**Anxa11 Annexin A11, Mus musculus [P97384] (entries 1 to 254 of 508)**

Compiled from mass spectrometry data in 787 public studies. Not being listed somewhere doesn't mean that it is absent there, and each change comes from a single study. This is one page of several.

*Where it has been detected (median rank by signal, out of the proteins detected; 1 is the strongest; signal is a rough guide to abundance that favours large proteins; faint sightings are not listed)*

- lung neutrophils [no. 84 of 4000 (2 studies, 79 to 89)]
- bone marrow neutrophils [no. 130 of 3700 (4 studies, 100 to 220)]
- peritoneal mast cells [no. 160 of 4700 (1 study)]
- calvarial osteoblasts [no. 160 of 4800 (1 study)]
- pancreatic cancer organoids [no. 170 of 5100 (1 study)]
- Hoxb8-derived neutrophils [no. 160 of 3900 (1 study)]
- blood myeloid cells [no. 210 of 6000 (1 study)]
- glomeruli [no. 300 of 9700 (1 study)]
- microglia [no. 250 of 6000 (9 studies, middle half 180 to 760)]
- C2C12 myoblasts [no. 140 of 1700 (1 study)]
- distal colon [no. 280 of 6000 (1 study)]
- aortic root [no. 180 of 2400 (1 study)]
- activated CD4+ T cells [no. 270 of 4600 (2 studies, 220 to 320)]
- kidney glomerulus [no. 370 of 8800 (1 study)]
- proximal colon [no. 330 of 5900 (1 study)]
- liver-recruited macrophages [no. 300 of 4600 (1 study)]
- synovial fluid [no. 190 of 2000 (1 study)]
- monocytic MDSCs [no. 190 of 1900 (1 study)]
- rectus femoris muscle [no. 230 of 2700 (1 study)]
- superior mesenteric artery [no. 220 of 2400 (1 study)]
- muscle [no. 270 of 3500 (3 studies, 210 to 310)]
- spleen T cells [no. 270 of 3300 (1 study)]
- iKras PDAC cells [no. 350 of 5100 (1 study)]
- calvaria [no. 330 of 4600 (1 study)]
- peritoneal exudate cells [no. 340 of 4700 (1 study)]
- large intestine [no. 430 of 7300 (1 study)]
- cultured microglia [no. 420 of 7000 (1 study)]
- feces [no. 120 of 560 (2 studies, 64 to 180)]
- thoracic aorta [no. 350 of 4400 (2 studies, 220 to 480)]
- forearm bone [no. 420 of 6400 (1 study)]
- gonadal white adipocytes [no. 470 of 7600 (1 study)]
- colon tuft cells [no. 160 of 830 (1 study)]
- mast cells [no. 440 of 6600 (1 study)]
- naive CD4+ T cells [no. 330 of 3500 (4 studies, 200 to 510)]
- feces (microbial community with Mus musculus) [no. 150 of 680 (3 studies, 100 to 190)]
- blood basophils [no. 340 of 3700 (1 study)]
- colon [no. 320 of 3300 (12 studies, middle half 260 to 360)]
- aorta [no. 300 of 2800 (6 studies, 110 to 480)]
- peritoneal macrophages [no. 470 of 6800 (1 study)]
- splenic red pulp macrophages [no. 460 of 6400 (1 study)]
- myeloid-derived suppressor cells [no. 110 of 340 (1 study)]
- middle cerebral artery [no. 190 of 1100 (1 study)]
- back skin dermis [no. 260 of 1900 (1 study)]
- pelvis [no. 470 of 6100 (1 study)]
- cecum [no. 390 of 4200 (1 study)]
- type II pneumocytes [no. 250 of 1600 (1 study)]
- spermatogonia [no. 480 of 5900 (2 studies, 460 to 500)]
- glomerular endothelial cells [no. 400 of 4000 (1 study)]
- thymus [no. 560 of 7800 (3 studies, 390 to 980)]
- diaphragm [no. 500 of 6100 (1 study)]
- bone marrow [no. 430 of 4400 (4 studies, 330 to 730)]
- intestinal organoids [no. 440 of 4600 (3 studies, 270 to 510)]
- peripheral nerve [no. 360 of 2900 (1 study)]
- glomerulus [no. 430 of 4200 (5 studies, 200 to 650)]
- jejunum [no. 450 of 4500 (4 studies, 140 to 510)]
- alveolar macrophages [no. 420 of 4000 (1 study)]
- natural killer cells [no. 450 of 4600 (2 studies, 300 to 600)]
- bone marrow myeloid cells [no. 120 of 300 (1 study)]
- colon epithelial cells [no. 470 of 4700 (5 studies, 310 to 740)]
- spermatocytes [no. 570 of 7000 (1 study)]
- colon epithelium (Mus musculus with Citrobacter rodentium) [no. 550 of 6300 (1 study)]
- mammary tumor cells [no. 360 of 2800 (2 studies, 200 to 530)]
- right atrium [no. 520 of 5500 (2 studies, 460 to 570)]
- left atrium [no. 510 of 5300 (2 studies, 410 to 610)]
- flexor digitorum brevis muscle [no. 290 of 1700 (1 study)]
- CGR8 cells [no. 550 of 6000 (1 study)]
- mesangial cells [no. 420 of 3500 (1 study)]
- γδT17 cells [no. 560 of 6100 (1 study)]
- triceps brachii muscle [no. 320 of 2000 (1 study)]
- femur [no. 440 of 3700 (2 studies, 420 to 460)]
- hematopoietic stem cells [no. 530 of 5100 (2 studies, 450 to 600)]
- soleus muscle [no. 500 of 4200 (7 studies, 310 to 1100)]
- gastrocnemius muscle [no. 400 of 2700 (7 studies, 340 to 600)]
- reprogrammed hepatocytes [no. 480 of 3800 (1 study)]
- ear dermis [no. 340 of 2000 (1 study)]
- intestinal epithelial cells [no. 660 of 7300 (1 study)]
- lung adenocarcinoma cells [no. 580 of 5500 (1 study)]
- gastric epithelial cells [no. 520 of 4400 (1 study)]
- cardiomyocytes [no. 490 of 3900 (2 studies, 440 to 540)]
- spleen B cells [no. 610 of 5900 (2 studies, 590 to 620)]
- macrophages [no. 590 of 5500 (2 studies, 400 to 780)]
- skeletal muscle [no. 450 of 3000 (18 studies, middle half 360 to 540)]
- aortic arch [no. 360 of 1900 (2 studies, 280 to 450)]
- colon (Mus musculus with Citrobacter rodentium) [no. 570 of 4700 (1 study)]
- small mesenteric artery [no. 270 of 1100 (1 study)]
- preosteoclasts [no. 620 of 5600 (1 study)]
- bone marrow inflammatory monocytes [no. 680 of 6700 (1 study)]
- stomach [no. 740 of 7700 (3 studies, 680 to 810)]
- submandibular gland [no. 520 of 3900 (1 study)]
- lung [no. 600 of 5000 (22 studies, middle half 360 to 800)]
- extensor digitorum longus muscle [no. 500 of 3400 (2 studies, 310 to 680)]
- spinal cord macrophages [no. 780 of 8400 (1 study)]
- kidney abscess (Mus musculus with Staphylococcus aureus) [no. 400 of 2100 (1 study)]
- small intestine [no. 620 of 5200 (3 studies, 470 to 680)]
- quadriceps muscle [no. 490 of 3100 (3 studies, 410 to 730)]
- trachea [no. 320 of 1300 (1 study)]
- colon secretory progenitor cells [no. 300 of 1100 (1 study)]
- colon crypt stem cells [no. 360 of 1600 (1 study)]
- activated B cells [no. 800 of 7800 (2 studies, 630 to 970)]
- LLC cells [no. 670 of 5500 (1 study)]
- leukemia stem cells [no. 710 of 6100 (2 studies, 420 to 990)]
- lung tumor [no. 640 of 5000 (2 studies, 560 to 730)]
- alveolar type 2 cells [no. 560 of 3700 (1 study)]
- cortical astrocytes [no. 740 of 6500 (1 study)]
- pre-B cells [no. 500 of 3000 (2 studies, 480 to 530)]
- visceral adipose tissue [no. 750 of 6300 (2 studies, 680 to 810)]
- NCU10K cells [no. 560 of 3600 (1 study)]
- sublingual gland [no. 590 of 3900 (1 study)]
- B cells [no. 740 of 6000 (3 studies, 510 to 2800)]
- tear fluid [no. 350 of 1300 (2 studies, 300 to 400)]
- abscess interface (Mus musculus with Staphylococcus aureus) [no. 450 of 2200 (1 study)]
- preMegE bone marrow progenitors [no. 630 of 4200 (1 study)]
- left ventricle [no. 670 of 4700 (6 studies, 300 to 1000)]
- paw skin [no. 810 of 6900 (2 studies, 770 to 860)]
- CD4+ T cells [no. 760 of 6100 (9 studies, middle half 480 to 890)]
- naive CD8+ T cells [no. 670 of 4700 (2 studies, 620 to 720)]
- cytotoxic T cells [no. 790 of 6600 (5 studies, 740 to 890)]
- Hoxb8-derived macrophages [no. 700 of 5100 (2 studies, 670 to 730)]
- marginal zone B cells [no. 690 of 4900 (1 study)]
- spleen [no. 760 of 6100 (13 studies, middle half 670 to 980)]
- colonic mucus [no. 380 of 1500 (1 study)]
- splenic marginal zone B cells [no. 690 of 4900 (1 study)]
- activated splenocytes [no. 700 of 5000 (1 study)]
- subcutaneous white adipose tissue [no. 780 of 6100 (3 studies, 560 to 1000)]
- Paneth cells [no. 680 of 4600 (1 study)]
- right ventricle [no. 690 of 4800 (4 studies, 560 to 970)]
- urine [no. 360 of 1300 (2 studies, 160 to 570)]
- tibialis anterior muscle [no. 440 of 1900 (4 studies, 340 to 520)]
- small cell lung cancer cells [no. 760 of 5700 (1 study)]
- LM3 cells [no. 780 of 5800 (1 study)]
- brain endothelial cells [no. 570 of 3100 (7 studies, 280 to 1800)]
- AML cells [no. 780 of 5600 (1 study)]
- T-cell blasts [no. 680 of 4100 (1 study)]
- CD8+ T cells [no. 850 of 6500 (15 studies, middle half 570 to 1000)]
- orthotopic ovarian tumor [no. 320 of 930 (1 study)]
- subcutaneous adipose tissue [no. 840 of 6200 (2 studies, 830 to 850)]
- colon absorptive progenitor cells [no. 430 of 1600 (1 study)]
- bone marrow-derived dendritic cells [no. 570 of 2900 (2 studies, 530 to 610)]
- hematopoietic progenitor cells [no. 870 of 6600 (1 study)]
- Paneth cells (Mus musculus with Salmonella enterica) [no. 740 of 4600 (1 study)]
- muscle stem cells [no. 840 of 5900 (2 studies, 420 to 1300)]
- activated T cells [no. 520 of 2300 (1 study)]
- kidney [no. 770 of 4800 (28 studies, middle half 610 to 880)]
- liver endothelial cells [no. 710 of 4100 (1 study)]
- C2C12 cells [no. 860 of 6100 (2 studies, 740 to 980)]
- 3T3-L1 adipocytes [no. 610 of 3000 (1 study)]
- heart left ventricle [no. 670 of 3500 (6 studies, 490 to 1400)]
- bone marrow-derived dendritic cells (Mus musculus with Murine coronavirus) [no. 580 of 2600 (1 study)]
- muscle satellite cells [no. 600 of 2700 (1 study)]
- pulmonary artery smooth muscle cells [no. 550 of 2200 (1 study)]
- plantaris muscle [no. 200 of 300 (1 study)]
- epididymal white adipose tissue [no. 830 of 4800 (5 studies, 410 to 1100)]
- gonadal white adipose tissue [no. 390 of 1000 (1 study)]
- pluripotent stem cells [no. 1000 of 7000 (1 study)]
- skin fibroblasts [no. 890 of 5400 (1 study)]
- intestinal crypts [no. 760 of 3800 (2 studies, 230 to 1300)]
- intestine [no. 960 of 6000 (4 studies, 770 to 1300)]
- bone marrow pro/pre-B cells [no. 800 of 4200 (1 study)]
- B16 cells [no. 930 of 5600 (1 study)]
- small intestine epithelium [no. 820 of 4200 (2 studies, 700 to 930)]
- cardiac endothelial cells [no. 580 of 2100 (1 study)]
- podocytes [no. 930 of 5500 (2 studies, 910 to 950)]
- gonadal adipose tissue [no. 1000 of 6400 (1 study)]
- C2C12 myotubes [no. 770 of 3700 (4 studies, 410 to 930)]
- skeletal muscle fibers [no. 480 of 1500 (3 studies, 380 to 900)]
- T cells [no. 900 of 5100 (4 studies, 540 to 960)]
- LSK hematopoietic stem and progenitor cells [no. 500 of 1500 (1 study)]
- dorsal root ganglion macrophages [no. 550 of 1900 (1 study)]
- ileum [no. 510 of 1600 (3 studies, 400 to 660)]
- muscle-tendon junction [no. 760 of 3400 (1 study)]
- primary myoblasts [no. 940 of 5000 (2 studies, 420 to 1400)]
- sciatic nerve [no. 980 of 5500 (6 studies, 370 to 1700)]
- heart [no. 800 of 3600 (33 studies, middle half 700 to 1100)]
- bone marrow monocytes [no. 850 of 4100 (1 study)]
- bone marrow-derived macrophages [no. 800 of 3600 (13 studies, middle half 710 to 1200)]
- kidney medullary cells [no. 880 of 4200 (1 study)]
- preCFU-E bone marrow progenitors [no. 910 of 4400 (1 study)]
- N9 microglia [no. 1100 of 6300 (1 study)]
- E0771 cells [no. 1100 of 6000 (1 study)]
- nucleus pulposus [no. 900 of 4300 (1 study)]
- gastruloids [no. 980 of 5000 (1 study)]
- ileum (Mus musculus with Schistosoma mansoni) [no. 450 of 1100 (1 study)]
- lung fibroblasts [no. 1200 of 7100 (1 study)]
- bEnd.3 cells [no. 1000 of 5300 (2 studies, 840 to 1200)]
- forebrain [no. 1200 of 7600 (1 study)]
- skeletal muscle endothelial cells [no. 400 of 810 (1 study)]
- colon enterocytes [no. 560 of 1500 (1 study)]
- blood progenitor cells [no. 1300 of 8300 (1 study)]
- B16-F10 cells [no. 1300 of 7400 (1 study)]
- intestinal dendritic cells [no. 360 of 580 (1 study)]
- dentate gyrus [no. 920 of 3800 (2 studies, 810 to 1000)]
- cornea (Mus musculus with Homo sapiens) [no. 430 of 830 (1 study)]
- MPC3 cells [no. 760 of 2500 (1 study)]
- cortical thymic epithelial cells [no. 820 of 2900 (1 study)]
- pancreatic islets [no. 1200 of 5700 (6 studies, 440 to 1800)]
- prostate [no. 850 of 3100 (2 studies, 770 to 940)]
- liver sinusoidal endothelial cells [no. 1200 of 6500 (1 study)]
- splenic CD4+ T cells [no. 640 of 1700 (1 study)]
- cornea [no. 490 of 1000 (2 studies, 420 to 560)]
- BV-2 cells [no. 1200 of 6000 (5 studies, 860 to 2600)]
- periodontal ligament [no. 350 of 500 (1 study)]
- kidney tubules [no. 1200 of 6100 (2 studies, 1000 to 1400)]
- adipose tissue [no. 1300 of 6500 (1 study)]
- astrocytes [no. 1300 of 6800 (2 studies, 410 to 2200)]
- tendon [no. 870 of 3000 (2 studies, 620 to 1100)]
- lymph node fibroblastic reticular cells [no. 840 of 2800 (1 study)]
- pancreatic ductal adenocarcinoma xenograft (Homo sapiens with Mus musculus) [no. 860 of 2800 (1 study)]
- pancreas [no. 1400 of 7000 (3 studies, 1000 to 1900)]
- cecal submucosal edema [no. 740 of 2100 (1 study)]
- GT1-7 cells [no. 1000 of 3700 (1 study)]
- MIN6 cells [no. 1200 of 5600 (2 studies, 730 to 1700)]
- lung endothelial cells [no. 500 of 900 (1 study)]
- tenocytes [no. 1300 of 6200 (1 study)]
- Th17 cells [no. 1100 of 4600 (2 studies, 780 to 1500)]
- embryonic stem cells [no. 1200 of 4900 (26 studies, middle half 930 to 1500)]
- ovary [no. 1400 of 6900 (2 studies, 1100 to 1700)]
- NIH-3T3 cells [no. 1100 of 4600 (8 studies, middle half 910 to 1400)]
- pericytes [no. 1200 of 5000 (1 study)]
- forepaw [no. 1000 of 3500 (1 study)]
- lymph node T cells [no. 1400 of 7000 (1 study)]
- MutuDC cells [no. 1400 of 6400 (1 study)]
- circle of Willis [no. 1100 of 4000 (1 study)]
- heart endothelial cells [no. 500 of 820 (1 study)]
- Hoxb8 progenitor cells [no. 1200 of 4800 (1 study)]
- ML-1 cells [no. 1500 of 7000 (1 study)]
- induced regulatory T cells [no. 1100 of 3800 (1 study)]
- fibroblasts [no. 1400 of 6400 (2 studies, 960 to 1800)]
- Hepa 1-6 cells [no. 1400 of 6100 (2 studies, 400 to 2400)]
- hepatocytes [no. 1300 of 5300 (4 studies, 900 to 2200)]
- KPK cells [no. 1100 of 3700 (1 study)]
- lineage-negative bone marrow cells [no. 1100 of 4000 (1 study)]
- skin [no. 920 of 2600 (4 studies, 500 to 1300)]
- RAW264.7 cells [no. 1300 of 4900 (5 studies, 1000 to 1400)]
- mini-oocytes [no. 1400 of 6000 (1 study)]
- pancreatic cancer cells [no. 1500 of 7100 (1 study)]
- blastocyst [no. 1200 of 4400 (3 studies, 450 to 2700)]
- saliva [no. 960 of 2700 (1 study)]
- dorsal root ganglion [no. 1600 of 7900 (3 studies, 1400 to 2500)]
- Pfa1 cells [no. 1200 of 4100 (1 study)]
- hepatoma cells [no. 1700 of 8600 (1 study)]
- immortalized bone marrow-derived macrophages [no. 1200 of 4400 (5 studies, 1100 to 1600)]
- kidney cortex [no. 780 of 1700 (2 studies, 590 to 970)]
- bone marrow-derived macrophages (Mus musculus with Mycobacterium avium) [no. 880 of 2100 (1 study)]
- brown adipose tissue [no. 1300 of 4300 (11 studies, middle half 1100 to 1300)]
- Ba/F3 cells [no. 1400 of 4900 (3 studies, 1100 to 1500)]
- MEF cells [no. 1400 of 5100 (1 study)]
- CLU177 cells [no. 1300 of 4100 (1 study)]
- hepatocellular carcinoma tumor [no. 650 of 1100 (1 study)]
- embryonic fibroblasts [no. 1400 of 5000 (25 studies, middle half 1000 to 1600)]
- primary hepatocytes [no. 1400 of 4900 (2 studies, 1300 to 1500)]
- Th2 cells [no. 1700 of 7200 (2 studies, 1100 to 2300)]
- liver [no. 1400 of 4800 (83 studies, middle half 1200 to 1700)]
- hippocampus [no. 1400 of 4500 (37 studies, middle half 1100 to 1600)]
- EpH4 cells [no. 880 of 1800 (1 study)]